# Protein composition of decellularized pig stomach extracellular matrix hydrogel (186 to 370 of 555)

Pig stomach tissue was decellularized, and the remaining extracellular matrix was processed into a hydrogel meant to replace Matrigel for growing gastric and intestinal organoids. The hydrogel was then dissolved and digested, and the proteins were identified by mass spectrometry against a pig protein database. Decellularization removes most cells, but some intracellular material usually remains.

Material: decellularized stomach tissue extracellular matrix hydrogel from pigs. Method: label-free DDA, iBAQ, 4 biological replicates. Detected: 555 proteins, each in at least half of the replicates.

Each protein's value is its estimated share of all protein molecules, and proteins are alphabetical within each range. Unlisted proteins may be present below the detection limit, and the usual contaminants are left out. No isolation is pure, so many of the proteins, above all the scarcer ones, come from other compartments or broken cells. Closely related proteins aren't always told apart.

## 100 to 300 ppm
  A0A286ZIL9, Collagen alpha-1(XVIII) chain isoform 2 preproprotein
  A0A286ZJ91, Vasodilator-stimulated phosphoprotein isoform X1
  A0A286ZY90, Olfactomedin-like protein 1 isoform X1
  A0A480QL86, Myosin-9
  A0A480YRQ6, Laminin subunit alpha-5
  A0A5G2QEJ2, Collagen IV NC1 domain-containing protein
  ACTN1, Actinin alpha 1 [I3LLY3]
  ANP32A, LRRcap domain-containing protein [A0A4X1T6H6]
  ATP5B, ATP synthase subunit beta [F1SLA0]
  ATP5F1C, ATP synthase subunit gamma [A0A4X1T8N4]
  ATP5PB, ATP synthase peripheral stalk-membrane subunit b [A0A4X1TAY8]
  CARTPT, Cocaine- and amphetamine-regulated transcript protein [Q9BDP9]
  CHMP1A, Uncharacterized protein [I3LU89]
  COL6A3, Collagen type VI alpha 3 chain [A0A286ZVG7]
  COL6A5, Collagen type VI alpha 5 chain [A0A287BK35]
  DLAT, Acetyltransferase component of pyruvate dehydrogenase complex [K9IW70]
  DNAJB5, J domain-containing protein [A0A287ALZ7]
  DPYSL2, Dihydropyrimidinase like 2 [A0A287BQR7]
  DPYSL3, Dihydropyrimidinase like 3 [F1RLZ7]
  EHD2, EH domain containing 2 [I3LD72]
  EPX, Eosinophil peroxidase [F1RSB4]
  FHL2, Uncharacterized protein [A0A4X1W014]
  FN1, Fibronectin 1 [F1SS24]
  GPX3, Glutathione peroxidase [A0A287AIJ3]
  HADHB, Uncharacterized protein [A0A4X1TQJ8]
  HSPA1B/HSPA1A, Heat shock 70 kDa protein 1B [Q6S4N2]
  LAMA4, Laminin subunit alpha 4 [F1RZM4]
  LASP1, LIM and SH3 domain protein 1 [M3VJZ7]
  LIMS2, LIM and senescent cell antigen-like-containing domain protein [A0A286ZJB0]
  LOC100625180, C-type lectin domain-containing protein [A0A4X1VQL5]
  LOX, Protein-lysine 6-oxidase [P45845]
  MICOS13, MICOS complex subunit MIC13 [A1XQR7]
  NPM1, Nucleoplasmin domain-containing protein [A0A4X1U9Z4]
  PCBP1, Poly(rC) binding protein 1 [I3LEC2]
  PGC, Gastricsin [A0A4X1SIV5]
  PPIA, Peptidyl-prolyl cis-trans isomerase A [P62936]
  PYCR3, Pyrroline-5-carboxylate reductase [A0A4X1UVS0]
  RACK1, Small ribosomal subunit protein RACK1 [P63246]
  RHOG, Rho-related GTP-binding protein RhoG [Q06AT6]
  RPL10, Large ribosomal subunit protein uL16 [Q29195]
  RPL11, Large ribosomal subunit protein uL5 [Q29205]
  RPL13, 60S ribosomal protein L13 [I3LSD3]
  RPL14, Large ribosomal subunit protein eL14 [A1XQU3]
  RPL18A, Ribosomal_L18A domain-containing protein [A0A4X1UCE5]
  RPL19, Ribosomal protein L19 [A0A286ZL26]
  RPL23, Large ribosomal subunit protein uL14 [P62831]
  RPL26L1, 60S ribosomal protein L26-like 1 isoform X1 [F2Z5N5]
  RPL27, Large ribosomal subunit protein eL27 [A1XQU5]
  RPL6, Large ribosomal subunit protein eL6 [Q2YGT9]
  RPS15A, Ribosomal protein S15a [A0A287A014]
  RPS19, Small ribosomal subunit protein eS19 [Q29308]
  RPS2, Ribosomal protein S2 [I3LJ87]
  RPS21, Small ribosomal subunit protein eS21 [P63221]
  RPS5, 40S ribosomal protein S5 [F2Z5E6]
  RPS7, 40S ribosomal protein S7 [I3L5B2]
  S100A10, Protein S100-A10 [P04163]
  S100A2, Protein S100 [A0A4X1W0M9]
  SBSPON, Somatomedin B and thrombospondin type 1 domain containing [A0A480WBM1]
  SEC61B, Protein transport protein Sec61 subunit beta [A0A4X1SH59]
  SEPTIN2, Septin 2 [F1SIP0]
  SEPTIN6, Septin-type G domain-containing protein [A0A4X1W7K2]
  SEPTIN7, Septin 7 [F1SIK9]
  SET, Uncharacterized protein [A0A4X1TL32]
  SNRPD2, Small nuclear ribonucleoprotein Sm D2 [Q29329]
  SORBS1, Uncharacterized protein [A0A4X1US02]
  SQOR, Sulfide:quinone oxidoreductase, mitochondrial [A0A4X1SDY1]
  SVIL, Supervillin [A0A287AXE7]
  TES, Testin [Q2QLE3]
  TGFB1I1, Uncharacterized protein [A0A4X1T3S1]
  THY1, IGv domain-containing protein [A0A4X1SDC4]
  VDAC1, Non-selective voltage-gated ion channel VDAC1 [Q9MZ16]
  ZYX, Zyxin [F1SRV9]

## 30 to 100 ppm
  A0A286ZXD9, Microtubule-associated protein
  A0A287B6P4, WAS/WASL-interacting protein family member 1 isoform X1
  A0A480HSL5, Collagen alpha-3(VI) chain
  A0A480NB69, Peripherin
  A0A480SW70, Myosin-10 isoform 2
  A0A4X1THD1, Nucleolin
  A0A4X1VDY5, Heat shock protein family D (Hsp60) member 1
  A0A4X1W4H6, Ig-like domain-containing protein
  A0A5G2QRA0, Septin-9 isoform c
  ABI3BP, ABI family member 3 binding protein [A0A5G2QWN3]
  ADH1C, PKS_ER domain-containing protein [A0A5G2QGP7]
  AHNAK, AHNAK nucleoprotein [A0A4X1VKL9]
  AIFM1, Uncharacterized protein [A0A4X1W9D7]
  AK3, GTP:AMP phosphotransferase AK3, mitochondrial [A0A4X1W814]
  AK3L1, Adenylate kinase 4, mitochondrial [B1NI70]
  ANP32B, Acidic nuclear phosphoprotein 32 family member B [A0A287A8X8]
  ANXA11, Annexin [A0A4X1SJ46]
  APOOL, MICOS complex subunit [K7GP05]
  ARL8B, Uncharacterized protein [A0A4X1V3X6]
  BAG2, BCL2 associated athanogene 2 [A0A287AV76]
  BDH1, 3-hydroxybutyrate dehydrogenase 1 [F1SQX8]
  CALR, Calreticulin [P28491]
  CALU, Crocalbin-like protein [F1SMN1]
  CAMK2D, Calcium/calmodulin-dependent protein kinase type II subunit delta [Q95266]
  CAVIN2, Caveolae associated protein 2 [I3LDR9]
  CAVIN3, Caveolae associated protein 3 [F1RMM0]
  CFL2, Cofilin-2 [Q5G6V9]
  CHCHD3, MICOS complex subunit [A0A5G2RD05]
  CHMP2B, Charged multivesicular body protein 2B [A0A4X1UIQ4]
  CHMP5, Uncharacterized protein [A0A4X1UQ25]
  CISD1, CDGSH iron sulfur domain 1 [A0A4X1VAC8]
  CKAP4, Cytoskeleton-associated protein 4 [F1SPP8]
  COL3A1, Uncharacterized protein [A0A4X1TSD0]
  COL4A2, Collagen type IV alpha 2 chain [A0A5G2REY7]
  CPNE3, Copine 3 [A0A287B2X0]
  DCLK1, Serine/threonine-protein kinase DCLK1 isoform 5 [A0A4X1T5G2]
  DDX19A, Uncharacterized protein [A0A4X1SSK8]
  DHRS4, Dehydrogenase/reductase SDR family member 4 [Q8WNV7]
  DMD, Dystrophin [Q5GN48]
  DNAJB4, DnaJ heat shock protein family (Hsp40) member B4 [A0A4X1UPE2]
  EEF2, Tr-type G domain-containing protein [A0A4X1VST4]
  EFEMP1, EGF containing fibulin extracellular matrix protein 1 [A0A286ZJ45]
  EIF4A1, Eukaryotic translation initiation factor 4A1 [A0A5G2QX96]
  ERLIN2, ER lipid raft-associated 2 isoform 2 [B8XSJ2]
  FBLN5, Uncharacterized protein [A0A4X1SQ16]
  FGA, Fibrinogen alpha chain [F1RX36]
  FGL2, Fibrinogen-like protein 2 [Q8MIP7]
  GATD3A, Glutamine amidotransferase class 1 domain containing 3 [I3LJ05]
  GJA1, Gap junction alpha-1 protein [Q29101]
  H2AFY, Macro domain-containing protein [A0A4X1UYY5]
  HNRNPK, Heterogeneous nuclear ribonucleoprotein K isoform c [A0A287B646]
  HNRNPM, Uncharacterized protein [A0A4X1VNX9]
  HNRNPU, Heterogeneous nuclear ribonucleoprotein U [A0A286ZJR3]
  HP1BP3, Heterochromatin protein 1 binding protein 3 [F1SU06]
  HSPA8, Uncharacterized protein [A0A286ZWK2]
  IMMT, MICOS complex subunit MIC60 [A0A287A2N6]
  ITGA1, Integrin subunit alpha 1 [A0A5G2RG33]
  ITGA7, Integrin alpha-7 [A0A480I5T7]
  KANK2, KN motif and ankyrin repeat domains 2 [A0A4X1VEZ8]
  KRT8, IF rod domain-containing protein [A0A287A8E9]
  LAMB1, Laminin subunit beta 1 [A0A5G2QKZ6]
  LDHB, L-lactate dehydrogenase B chain [P00336]
  LOC100516295, H15 domain-containing protein [A0A4X1TWR8]
  LOXL1, Uncharacterized protein [A0A4X1TM40]
  LRRC17, Uncharacterized protein [A0A4X1VAZ5]
  LTBP4, Latent-transforming growth factor beta-binding protein 4 isoform c [A0A287BGV1]
  MANF, Mesencephalic astrocyte-derived neurotrophic factor [E0YLM4]
  MAPRE1, Microtubule-associated protein RP/EB family member 1 [A0A4X1SZV0]
  MTCH2, Uncharacterized protein [A0A4X1VS95]
  NDUFB4, NADH:ubiquinone oxidoreductase subunit B4 [A0A5G2QVR1]
  NIPSNAP2, Nipsnap homolog 2 [A0A5G2QPT6]
  PALLD, Palladin isoform X4 [A0A287BPI5]
  PCOLCE, Procollagen C-endopeptidase enhancer [I3LEE6]
  PFKM, ATP-dependent 6-phosphofructokinase [A0A286ZIJ9]
  PLIN4, Perilipin 4 [A0A287BNJ5]
  PPP1R12B, Protein phosphatase 1 regulatory subunit 12B [F1S5B0]
  PRDX1, Peroxiredoxin 1 [F1S3U9]
  PRKCB, Protein kinase C [K9J4L8]
  PURB, Purine rich element binding protein B [A0A287A4H2]
  RAB8A, Uncharacterized protein [A0A4X1UZR3]
  RAN, GTP-binding nuclear protein Ran [F1RFQ7]
  RCN1, Reticulocalbin-1 [F1SGP8]
  RCN3, Reticulocalbin 3 [I3LMU6]
  RPL21, Large ribosomal subunit protein eL21 [P49666]
  RPL29, Large ribosomal subunit protein eL29 [Q95281]
  RPL34, Large ribosomal subunit protein eL34 [Q29223]
  RPL7, Uncharacterized protein [A0A287A8T0]
  RPS10, S10_plectin domain-containing protein [A0A5G2QEC7]
  RPS13, Small ribosomal subunit protein uS15 [P62279]
  RPS17, Small ribosomal subunit protein eS17 [Q6QAP7]
  RPS24, Uncharacterized protein [I3LJP6]
  RPS9, Small ribosomal subunit protein uS4 [Q29197]
  S100A13, S100 calcium binding protein A13 [K9J4R8]
  S100A6, Protein S100-A6 [Q2EN75]
  SAR1A, Small COPII coat GTPase SAR1A [Q52NJ3]
  SBDS, Ribosome maturation protein SBDS [F1RJJ3]
  SCP2, Non-specific lipid-transfer protein [D0G7F1]
  SEPTIN11, Septin 11 [F1RYS5]
  SERBP1, SERPINE1 mRNA binding protein 1 [A0A5G2QNW1]
  SGCD, Sarcoglycan delta [A0A5K1VFF8]
  SLC25A11, Mitochondrial 2-oxoglutarate/malate carrier protein [F1RFX9]
  SLC25A5, ADP/ATP translocase 2 [F2Z565]
  SNTB2, Syntrophin beta 2 [I3LDU9]
  SNX3, Sorting nexin 3 [A0A4X1VF05]
  STOM, Stomatin [A0A287B310]
  SUCLA2, Succinate--CoA ligase [ADP-forming] subunit beta, mitochondrial [O97580]
  THBS4, Thrombospondin 4 [I3L8H4]
  TMEM43, Transmembrane protein 43 [A0A5G2QRI0]
  TNXB, Uncharacterized protein [A0A4X1V5Z2]
  TPPP, Tubulin polymerization promoting protein p25 alpha [B1Q0K1]
  UQCRC2, Cytochrome b-c1 complex subunit 2, mitochondrial [A0A5G2REY8]
  UQCRFS1, Cytochrome b-c1 complex subunit Rieske, mitochondrial [A0A4X1TWD8]
  YWHAH, Tyrosine 3-monooxygenase/tryptophan 5-monooxygenase activation protein eta [F2Z4Y1]